Title: Lipidome of mouse bone marrow-derived macrophages after 48 h TLR9 stimulation versus mock treatment

Bone marrow-derived macrophages from C57BL/6J mice were stimulated for 48 h with a Toll-like receptor 9 (TLR9) ligand or mock-treated by a media change. TLR9 detects unmethylated CpG-containing DNA in endosomes and signals through MyD88. Cellular lipids were quantified by direct-infusion shotgun lipidomics and expressed per cell.

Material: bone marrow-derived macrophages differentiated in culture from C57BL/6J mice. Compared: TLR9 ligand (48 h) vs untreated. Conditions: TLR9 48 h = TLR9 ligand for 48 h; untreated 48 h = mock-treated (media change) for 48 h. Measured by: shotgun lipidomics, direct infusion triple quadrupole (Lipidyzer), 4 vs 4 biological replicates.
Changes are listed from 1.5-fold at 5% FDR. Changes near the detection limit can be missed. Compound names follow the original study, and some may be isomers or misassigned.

Of 596 compounds tested, 394 were higher and 18 lower in “TLR9 48 h” than in “untreated 48 h”.

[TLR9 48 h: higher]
metabolite	fold change	replicates agreeing	q
TG 16:0_31:1	20-fold	4/4	7e-12
TG 16:0_31:0	18-fold	4/4	4e-12
TG 14:0_33:1	18-fold	4/4	4e-12
TG 14:0_30:0	14-fold	4/4	2e-10
TG 14:0_32:1	14-fold	4/4	4e-12
PE 14:0/16:1	13-fold	4/4	7e-12
TG 16:0_33:1	13-fold	4/4	6e-12
TG 18:1_31:0	13-fold	4/4	6e-12
TG 14:0_32:0	12-fold	4/4	6e-12
TG 14:0_35:2	12-fold	4/4	2e-11
TG 14:0_31:0	12-fold	4/4	2e-10
TG 18:1_31:1	12-fold	4/4	2e-10
TG 14:0_33:0	11-fold	4/4	4e-11
PC 16:0/14:1	11-fold	4/4	3e-11
TG 16:0_30:1	11-fold	4/4	2e-11
TG 16:0_30:0	11-fold	4/4	9e-12
PE 16:0/16:1	11-fold	4/4	4e-12
TG 18:1_29:0	11-fold	4/4	2e-11
TG 16:0_33:2	9.9-fold	4/4	2e-11
TG 15:0_32:1	9.8-fold	4/4	2e-09
TG 18:0_31:0	9.4-fold	4/4	6e-11
TG 14:0_34:1	9.3-fold	4/4	6e-12
TG 16:0_29:0	9.2-fold	4/4	1e-10
TG 15:0_32:0	9.2-fold	4/4	2e-11
TG 14:0_35:1	9.2-fold	4/4	7e-12
TG 18:1_30:1	9.1-fold	4/4	9e-11
TG 16:1_30:0	9.1-fold	4/4	3e-09
TG 15:0_34:1	9.1-fold	4/4	7e-12
PE 18:0/14:1	9-fold	4/4	2e-10
TG 16:0_32:1	8.7-fold	4/4	6e-12
TG 18:1_30:0	8.5-fold	4/4	1e-11
TG 16:0_33:0	8.5-fold	4/4	1e-11
TG 16:1_32:1	8.3-fold	4/4	5e-11
TG 16:1_33:1	7.8-fold	4/4	1e-11
TG 16:1_31:0	7.8-fold	4/4	5e-11
TG 20:1_30:0	7.7-fold	4/4	5e-09
PE O-16:0/16:1	7.6-fold	4/4	6e-12
TG 16:0_32:2	7.5-fold	4/4	2e-09
TG 18:1_33:1	7.5-fold	4/4	7e-12
PE 14:0/18:1	7.4-fold	4/4	1e-11
TG 15:0_34:0	7.4-fold	4/4	2e-11
TG 14:0_34:2	7.3-fold	4/4	3e-11
PC 14:0/14:0	7.2-fold	4/4	6e-12
PE P-16:0/16:1	7-fold	4/4	8e-13
TG 14:0_34:0	7-fold	4/4	2e-11
HexCer 18:1;O2/16:0	6.8-fold	4/4	6e-13
TG 16:1_32:0	6.7-fold	4/4	5e-11
TG 18:0_30:0	6.7-fold	4/4	1e-11
TG 16:0_32:0	6.6-fold	4/4	6e-12
PC 18:1/14:1	6.4-fold	4/4	3e-10
PE 17:0/16:1	6.3-fold	4/4	7e-09
PE 16:0/14:0	6.3-fold	4/4	5e-11
PE 16:0/20:5	6.3-fold	4/4	6e-08
TG 18:1_32:1	6.3-fold	4/4	2e-11
PE O-16:0/16:0	6.2-fold	4/4	3e-11
PE 18:0/16:1	6.1-fold	4/4	8e-12
TG 17:0_32:1	6-fold	4/4	8e-11
TG 16:1_34:2	6-fold	4/4	2e-09
TG 15:0_36:2	5.9-fold	4/4	7e-09
PE 18:1/16:1	5.9-fold	4/4	6e-12
TG 18:1_28:0	5.9-fold	4/4	6e-09
TG 20:1_32:1	5.8-fold	4/4	6e-11
TG 16:1_33:0	5.8-fold	4/4	2e-09
TG 16:0_35:2	5.8-fold	4/4	2e-11
HexCer with a 26:1 acyl chain	5.8-fold	4/4	4e-11
TG 16:0_35:1	5.8-fold	4/4	2e-11
TG 15:0_34:2	5.7-fold	4/4	9e-09
TG 18:0_33:1	5.7-fold	4/4	2e-11
TG 16:1_34:1	5.7-fold	4/4	2e-11
TG 18:1_33:0	5.6-fold	4/4	9e-11
TG 16:0_34:2	5.5-fold	4/4	2e-11
PE O-16:0/18:0	5.4-fold	4/4	1e-09
DG 14:0_16:0	5.4-fold	4/4	2e-09
TG 14:0_36:2	5.3-fold	4/4	9e-09
Hex2Cer 16:0	5.3-fold	4/4	2e-10
PE O-18:0/16:1	5.3-fold	4/4	1e-11
TG 18:1_32:2	5.3-fold	4/4	9e-11
PE 14:0/18:2	5.2-fold	4/4	1e-08
TG 15:0_36:1	5.2-fold	4/4	3e-10
TG 18:0_30:1	5.1-fold	4/4	2e-09
TG 15:0_30:0	5-fold	4/4	1e-08
DG 16:1_18:1	5-fold	4/4	8e-11
TG 16:0_34:1	5-fold	4/4	1e-11
TG 16:1_35:2	4.9-fold	4/4	4e-10
PE O-16:0/18:1	4.9-fold	4/4	3e-11
PE 16:0/18:2	4.8-fold	4/4	7e-12
PE P-18:1/16:1	4.8-fold	4/4	7e-12
HexCer with a 24:1 acyl chain	4.7-fold	4/4	3e-12
PE 14:0/20:4	4.7-fold	4/4	2e-10
TG 20:1_32:0	4.7-fold	4/4	3e-10
TG 17:0_32:0	4.6-fold	4/4	2e-09
TG 16:0_36:7	4.6-fold	4/4	2e-10
DG 16:0_16:1	4.6-fold	4/4	6e-11
HexCer with a 22:1 acyl chain	4.6-fold	4/4	3e-11
TG 14:0_38:2	4.6-fold	4/4	6e-09
TG 18:0_33:0	4.6-fold	4/4	5e-11
TG 18:1_32:0	4.5-fold	4/4	2e-11
TG 14:0_36:1	4.5-fold	4/4	2e-10
PC 14:0/16:1	4.5-fold	4/4	1e-11
TG 18:0_32:2	4.5-fold	4/4	1e-08
TG 12:0_32:1	4.5-fold	4/4	3e-07
TG 20:0_32:0	4.4-fold	4/4	6e-10
PE P-14:0/18:1	4.4-fold	4/4	5e-11
TG 12:0_34:2	4.4-fold	4/4	2e-09
PE 16:0/18:1	4.4-fold	4/4	7e-12
PC 15:0/16:1	4.4-fold	4/4	7e-12
Hex2Cer 24:1	4.3-fold	4/4	1e-10
HexCer with a 26:0 acyl chain	4.3-fold	4/4	7e-10
TG 16:0_35:0	4.2-fold	4/4	7e-10
TG 18:0_32:1	4.2-fold	4/4	1e-10
DG 16:0_16:0	4.2-fold	4/4	3e-10
TG 14:0_36:0	4.1-fold	4/4	2e-09
DG 16:1_18:0	4.1-fold	4/4	2e-09
PE 18:0/14:0	4.1-fold	4/4	7e-09
PE 18:1/14:1	4-fold	4/4	4e-11
PE P-18:0/16:1	4-fold	4/4	1e-11
PE 16:0/16:0	3.9-fold	4/4	9e-11
PC 16:0/16:1	3.9-fold	4/4	6e-12
TG 16:1_36:2	3.9-fold	4/4	2e-10
PC 17:0/16:1	3.9-fold	4/4	9e-10
TG 18:1_34:2	3.9-fold	4/4	9e-11
TG 16:1_35:1	3.9-fold	4/4	8e-10
PC 16:0/12:0	3.9-fold	4/4	4e-09
TG 17:0_34:2	3.8-fold	4/4	1e-07
TG 17:0_34:1	3.8-fold	4/4	2e-10
PC 14:0/18:1	3.8-fold	4/4	6e-12
PC 18:1/16:1	3.8-fold	4/4	6e-12
Cer 18:1;O2/26:1	3.8-fold	4/4	3e-10
PE 16:0/20:4	3.8-fold	4/4	9e-11
TG 16:0_36:2	3.8-fold	4/4	6e-11
DG 14:0_18:1	3.7-fold	4/4	4e-09
TG 18:1_34:1	3.7-fold	4/4	8e-11
DG 18:0_18:1	3.7-fold	4/4	6e-09
PE P-16:0/18:1	3.7-fold	4/4	6e-12
TG 16:0_37:1	3.6-fold	4/4	8e-10
TG 18:1_34:6	3.6-fold	4/4	2e-06
PE 16:0/17:0	3.6-fold	4/4	1e-05
PE P-16:1/18:1	3.6-fold	4/4	6e-11
TG 16:1_34:0	3.6-fold	4/4	2e-09
TG 16:0_40:2	3.6-fold	4/4	3e-09
TG 12:0_34:1	3.5-fold	4/4	5e-09
TG 16:0_34:0	3.5-fold	4/4	8e-11
PE P-16:0/18:2	3.5-fold	4/4	2e-11
PE 17:0/18:2	3.5-fold	4/4	1e-06
PE O-16:0/20:1	3.5-fold	4/4	1e-09
PE O-16:0/18:2	3.5-fold	4/4	2e-09
HexCer with a 24:0 acyl chain	3.4-fold	4/4	6e-12
PE 18:2/14:1	3.4-fold	4/4	2e-09
PE 18:0/16:0	3.4-fold	4/4	3e-10
TG 16:0_37:2	3.4-fold	4/4	4e-09
PE 15:0/18:1	3.4-fold	4/4	5e-08
PC 18:0/16:1	3.4-fold	4/4	2e-11
TG 22:6_33:1	3.4-fold	4/4	1e-08
PE 18:1/18:2	3.4-fold	4/4	1e-11
DG 16:0_18:1	3.4-fold	4/4	2e-09
TG 20:1_34:1	3.4-fold	4/4	2e-10
DG 18:1_18:1	3.3-fold	4/4	1e-08
TG 18:0_32:0	3.3-fold	4/4	2e-10
TG 16:0_37:0	3.3-fold	4/4	2e-07
PC 12:0/18:1	3.3-fold	4/4	1e-09
PE P-16:0/18:0	3.3-fold	4/4	1e-10
PE 18:1/18:3	3.3-fold	4/4	3e-08
PE 18:1/18:1	3.3-fold	4/4	7e-11
TG 16:0_40:1	3.2-fold	4/4	6e-09
PE 18:1/20:5	3.2-fold	4/4	2e-06
TG 17:0_34:0	3.2-fold	4/4	4e-09
TG 20:0_34:1	3.2-fold	4/4	9e-09
TG 16:0_38:2	3.1-fold	4/4	2e-09
Cer 18:0;O2/16:0	3.1-fold	4/4	9e-08
PE 15:0/22:5	3.1-fold	4/4	2e-07
TG 12:0_36:3	3.1-fold	4/4	1e-07
TG 18:1_35:1	3.1-fold	4/4	1e-09
TG 18:1_35:0	3.1-fold	4/4	2e-09
PC 16:0/14:0	3.1-fold	4/4	3e-11
HexCer 18:1;O2/18:0	3.1-fold	4/4	6e-10
PE O-18:0/18:1	3-fold	4/4	2e-10
Cer 18:1;O2/22:1	3-fold	4/4	2e-09
TG 18:2_32:1	3-fold	4/4	3e-08
TG 12:0_36:4	3-fold	4/4	2e-07
PC 14:0/20:1	3-fold	4/4	2e-08
TG 20:1_34:2	3-fold	4/4	1e-08
PE 16:0/20:3	3-fold	4/4	9e-11
PE P-18:0/18:0	2.9-fold	4/4	4e-09
TG 16:1_36:1	2.9-fold	4/4	6e-09
PC 14:0/18:2	2.9-fold	4/4	1e-09
TG 16:0_38:0	2.9-fold	4/4	6e-07
TG 16:0_36:1	2.9-fold	4/4	3e-10
DG 18:1_22:4	2.9-fold	3/3	2e-07
TG 12:0_34:0	2.9-fold	4/4	3e-07
TG 16:0_38:1	2.9-fold	4/4	2e-09
LPE 16:0	2.8-fold	4/4	4e-10
PE P-18:1/18:1	2.8-fold	4/4	8e-11
Cer 18:1;O2/16:0	2.8-fold	4/4	9e-11
LPE 16:1	2.8-fold	4/4	4e-09
TG 14:1_34:1	2.8-fold	4/4	3e-07
TG 17:0_36:2	2.8-fold	4/4	3e-08
PE 16:0/22:4	2.8-fold	4/4	6e-09
TG 18:1_37:1	2.8-fold	4/4	3e-08
PE P-18:1/18:2	2.8-fold	4/4	1e-10
Cer 18:0;O2/22:0	2.8-fold	4/4	1e-06
TG 18:0_34:2	2.8-fold	4/4	3e-09
PE 16:0/20:1	2.8-fold	4/4	5e-09
TG 16:1_38:2	2.7-fold	4/4	8e-07
PE 18:0/18:3	2.7-fold	4/4	4e-09
TG 16:0_34:3	2.7-fold	4/4	5e-07
PE O-18:0/18:2	2.7-fold	4/4	7e-09
PE 18:2/16:1	2.7-fold	4/4	4e-10
PE 17:0/18:1	2.7-fold	4/4	1e-07
PC 20:0/16:1	2.7-fold	4/4	1e-06
HexCer with a 22:0 acyl chain	2.7-fold	4/4	3e-11
Hex2Cer 24:0	2.7-fold	4/4	1e-08
PE 18:0/18:2	2.7-fold	4/4	1e-10
TG 12:0_36:2	2.6-fold	4/4	1e-06
PC 18:0/12:0	2.6-fold	4/4	1e-08
PE 18:0/15:0	2.6-fold	4/4	1e-06
TG 16:0_36:4	2.6-fold	4/4	4e-07
PC 16:0/18:1	2.6-fold	4/4	8e-12
PE 18:0/20:5	2.6-fold	4/4	1e-06
TG 22:5_36:4	2.6-fold	4/4	1e-06
PE 14:0/22:4	2.6-fold	4/4	9e-05
TG 18:1_40:2	2.6-fold	4/4	4e-07
TG 18:1_40:1	2.6-fold	4/4	3e-07
PE P-18:0/18:1	2.6-fold	4/4	6e-11
TG 18:1_36:2	2.5-fold	4/4	3e-09
PE 14:0/20:3	2.5-fold	4/4	9e-06
PE 17:0/20:3	2.5-fold	4/4	2e-06
PE 18:0/17:0	2.5-fold	4/4	9e-07
TG 16:1_36:7	2.5-fold	3/3	0.0002
PE P-16:0/20:1	2.5-fold	4/4	2e-10
Cer 18:1;O2/20:0	2.5-fold	4/4	3e-07
TG 16:0_36:0	2.5-fold	4/4	5e-09
TG 18:0_35:1	2.5-fold	4/4	3e-07
PE 18:0/18:1	2.5-fold	4/4	1e-10
TG 18:1_34:0	2.5-fold	4/4	2e-09
TG 18:0_34:1	2.5-fold	4/4	6e-09
TG 20:3_32:1	2.5-fold	2/2	8e-05
Cer 18:1;O2/18:0	2.4-fold	4/4	3e-08
PE P-16:0/16:0	2.4-fold	4/4	4e-09
HexCer 18:1;O2/20:0	2.4-fold	4/4	2e-09
TG 20:0_36:2	2.4-fold	4/4	2e-07
TG 16:1_36:0	2.4-fold	4/4	4e-06
TG 20:4_33:1	2.4-fold	2/2	3e-05
PE P-18:1/18:0	2.4-fold	4/4	1e-08
PE P-18:1/20:5	2.4-fold	4/4	3e-06
TG 20:4_32:0	2.4-fold	4/4	6e-07
TG 20:1_34:0	2.3-fold	4/4	6e-08
DG 18:1_20:1	2.3-fold	4/4	2e-05
Cer 18:1;O2/24:0	2.3-fold	4/4	9e-11
PE P-18:1/20:1	2.3-fold	4/4	7e-09
Cer 18:0;O2/24:0	2.3-fold	4/4	1e-05
Cer 18:1;O2/14:0	2.3-fold	4/4	5e-06
PE 16:0/22:1	2.3-fold	4/4	2e-06
TG 20:4_32:1	2.3-fold	4/4	2e-05
TG 17:0_36:1	2.3-fold	4/4	4e-07
PE 18:1/20:4	2.3-fold	4/4	2e-08
CE 15:0	2.3-fold	4/4	2e-06
LPC 16:1	2.3-fold	4/4	6e-07
Cer 18:1;O2/22:0	2.3-fold	4/4	8e-08
PE O-18:0/18:0	2.2-fold	4/4	1e-07
PE 16:0/22:6	2.2-fold	4/4	3e-08
TG 18:1_36:1	2.2-fold	4/4	1e-08
TG 20:2_32:1	2.2-fold	4/4	2e-06
DG 16:0_20:4	2.2-fold	3/3	1e-07
CE 14:0	2.2-fold	4/4	1e-05
PE 17:0/22:5	2.2-fold	4/4	2e-06
PE O-18:0/16:0	2.2-fold	4/4	1e-08
PE 17:0/22:6	2.2-fold	4/4	6e-07
PE 17:0/20:4	2.2-fold	4/4	5e-07
TG 20:1_36:2	2.2-fold	4/4	6e-07
FA 16:1	2.2-fold	4/4	9e-09
PE 18:1/20:1	2.2-fold	4/4	4e-08
TG 16:0_36:3	2.2-fold	4/4	2e-07
TG 18:2_32:0	2.2-fold	4/4	5e-07
TG 17:0_30:0	2.1-fold	4/4	8e-08
PC 15:0/18:1	2.1-fold	4/4	1e-09
PE P-18:0/16:0	2.1-fold	4/4	2e-08
TG 22:6_32:1	2.1-fold	4/4	3e-05
PC 20:0/18:1	2.1-fold	4/4	8e-07
PE 18:2/20:1	2.1-fold	4/4	1e-06
PC 16:0/20:1	2.1-fold	4/4	2e-09
TG 18:2_34:1	2.1-fold	4/4	4e-06
TG 18:2_34:2	2.1-fold	4/4	2e-05
LPE 18:2	2.1-fold	4/4	7e-07
PC 18:2/16:1	2.1-fold	4/4	2e-09
PE P-18:0/18:2	2.1-fold	4/4	7e-09
PC 16:0/18:2	2.1-fold	4/4	6e-11
PC 16:0/20:5	2.1-fold	4/4	3e-07
PC 18:0/20:1	2.1-fold	4/4	2e-08
TG 16:1_36:3	2.1-fold	4/4	4e-06
DG 16:0_18:0	2.1-fold	4/4	3e-06
TG 18:1_37:2	2.1-fold	4/4	7e-07
PC 18:1/20:1	2-fold	4/4	3e-08
PE 16:0/20:2	2-fold	4/4	2e-07
LPE 18:1	2-fold	4/4	6e-08
FA 14:0	2-fold	4/4	3e-08
TG 18:1_38:2	2-fold	4/4	1e-07
PE O-18:0/20:5	2-fold	4/4	0.0003
PE O-16:0/20:2	2-fold	4/4	4e-08
TG 18:1_38:0	2-fold	4/4	4e-06
TG 12:0_36:1	2-fold	4/4	5e-06
PE P-16:0/20:5	2-fold	4/4	5e-05
CE 18:2	2-fold	4/4	0.0002
PC 16:0/18:3	2-fold	4/4	3e-06
CE 16:1	2-fold	4/4	4e-05
PE P-16:0/18:3	2-fold	4/4	3e-06
TG 18:1_34:3	1.9-fold	4/4	0.0002
TG 20:1_36:1	1.9-fold	4/4	3e-06
DG 16:0_18:2	1.9-fold	4/4	7e-05
LPC 14:0	1.9-fold	4/4	8e-06
TG 16:0_37:4	1.9-fold	4/4	0.0002
PC 17:0/18:1	1.9-fold	4/4	1e-08
PE P-18:1/16:0	1.9-fold	4/4	3e-08
PE P-18:1/18:3	1.9-fold	4/4	6e-07
CE 16:0	1.9-fold	4/4	1e-05
PC 16:0/22:1	1.9-fold	4/4	5e-05
TG 18:1_36:4	1.8-fold	4/4	4e-06
PC 18:0/14:0	1.8-fold	4/4	3e-07
DG 18:0_22:6	1.8-fold	4/4	3e-06
CE 18:3	1.8-fold	4/4	0.0004
LPE 17:0	1.8-fold	4/4	4e-06
TG 14:0_38:4	1.8-fold	3/3	0.0002
PE 17:0/22:4	1.8-fold	4/4	0.0001
DG 18:1_20:2	1.8-fold	4/4	0.0002
PC 18:0/18:1	1.8-fold	4/4	1e-09
TG 22:5_32:1	1.8-fold	3/3	4e-05
DG 20:0_20:0	1.8-fold	4/4	0.0008
Cer 18:1;O2/24:1	1.8-fold	4/4	5e-09
PE O-16:0/22:1	1.8-fold	4/4	3e-06
PE P-18:2/18:2	1.8-fold	4/4	7e-05
TG 18:1_37:4	1.8-fold	4/4	5e-05
PE 18:1/22:4	1.8-fold	4/4	4e-06
Cer 18:0;O2/24:1	1.8-fold	4/4	2e-05
TG 18:0_34:0	1.8-fold	4/4	4e-07
TG 18:1_36:0	1.8-fold	4/4	2e-06
TG 16:1_38:5	1.8-fold	2/2	0.001
PE P-16:0/20:2	1.8-fold	4/4	1e-07
TG 16:0_37:3	1.7-fold	4/4	1e-05
PE 18:1/20:3	1.7-fold	4/4	2e-07
PE 18:0/18:0	1.7-fold	4/4	2e-07
PE P-16:0/22:1	1.7-fold	4/4	6e-07
PC 14:0/20:2	1.7-fold	4/4	5e-05
TG 20:4_34:1	1.7-fold	4/4	0.0001
PC 15:0/18:2	1.7-fold	4/4	1e-05
FA 15:0	1.7-fold	4/4	1e-06
TG 18:0_36:2	1.7-fold	4/4	1e-06
TG 20:2_32:0	1.7-fold	4/4	5e-05
PE O-18:0/20:1	1.7-fold	4/4	4e-05
PE 18:1/22:1	1.7-fold	4/4	4e-06
PC 18:1/18:1	1.7-fold	4/4	2e-09
DG 18:0_18:2	1.7-fold	4/4	0.0003
PE P-18:1/20:2	1.7-fold	4/4	4e-07
TG 18:1_29:1	1.7-fold	4/4	5e-05
TG 14:1_36:2	1.7-fold	4/4	6e-05
PE P-18:0/20:1	1.7-fold	4/4	7e-07
FA 16:0	1.6-fold	4/4	2e-09
TG 16:0_38:6	1.6-fold	4/4	0.0001
CE 17:0	1.6-fold	4/4	0.002
PE 18:0/22:4	1.6-fold	4/4	5e-07
TG 20:4_33:0	1.6-fold	2/2	0.008
PE 18:0/20:4	1.6-fold	4/4	1e-06
PE 18:0/20:1	1.6-fold	4/4	6e-07
TG 16:0_38:5	1.6-fold	4/4	0.0005
PC 16:0/22:6	1.6-fold	4/4	4e-07
FA 18:1	1.6-fold	4/4	1e-08
PC 18:0/18:0	1.6-fold	4/4	3e-07
FA 22:1	1.6-fold	4/4	6e-07
TG 18:1_36:3	1.6-fold	4/4	4e-05
CE 18:1	1.6-fold	4/4	0.0007
TG 17:0_36:3	1.6-fold	4/4	0.0004
SM 18:1;O2/14:0	1.5-fold	4/4	1e-06
TG 18:0_36:0	1.5-fold	4/4	8e-05
DG 18:1_20:4	1.5-fold	3/3	2e-05
PE 18:2/18:2	1.5-fold	4/4	5e-05
PE O-16:0/20:5	1.5-fold	4/4	0.007
CE 20:0	1.5-fold	4/4	0.0007
PC 16:0/20:2	1.5-fold	4/4	9e-07
PE 18:1/22:6	1.5-fold	4/4	3e-05
FA 12:0	1.5-fold	4/4	6e-05
TG 22:6_32:0	1.5-fold	4/4	0.001

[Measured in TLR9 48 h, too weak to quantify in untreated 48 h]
molecule	replicates detected
PE 15:0/16:1	4/4
PC 18:0/14:1	4/4
PC 12:0/16:1	4/4
PE 16:0/14:1	4/4
DG 14:0_16:1	4/4
PE P-16:0/14:1	4/4
PE 14:0/20:1	4/4
PE P-14:0/18:0	4/4
PE P-18:0/14:1	4/4
PE P-18:1/14:1	4/4
HexCer with a 20:1 acyl chain	4/4
TG 16:0_28:0	4/4
PE 14:0/14:0	4/4
TG 20:0_32:1	4/4
TG 18:0_28:0	4/4

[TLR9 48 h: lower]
metabolite	fold change	replicates agreeing	q
CE 22:5	2.8-fold	3/3	1e-05
LPC 20:4	2.4-fold	4/4	2e-07
PC 18:0/20:4	2.2-fold	4/4	2e-10
CE 20:3	1.9-fold	4/4	0.0001
PC 18:2/20:3	1.9-fold	2/2	7e-05
PC 18:0/20:3	1.8-fold	4/4	8e-08
PC 18:2/20:4	1.7-fold	4/4	1e-06
PC 18:1/20:4	1.7-fold	4/4	2e-08
PC 18:1/20:3	1.6-fold	4/4	4e-08
PC 18:0/22:5	1.6-fold	4/4	1e-06
TG 18:0_40:6	1.5-fold	4/4	0.001
TG 18:0_38:3	1.5-fold	4/4	0.0004

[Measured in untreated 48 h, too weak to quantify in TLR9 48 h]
name	replicates detected
PC 17:0/20:3	4/4
PC 20:0/20:4	4/4
CE 22:4	4/4
CE 24:1	4/4
LPC 15:0	4/4
CE 24:0	4/4

The rises concentrate on triacylglycerols and on phosphatidylethanolamines and phosphatidylcholines bearing 14:0, 14:1 or 16:1 chains. Several polyunsaturated cholesteryl esters and phosphatidylcholines carrying 20:4 or 20:3 chains go down, and some long-chain cholesteryl esters were not detected after stimulation. Triacylglycerol names give one identified fatty acid and the summed composition of the other two.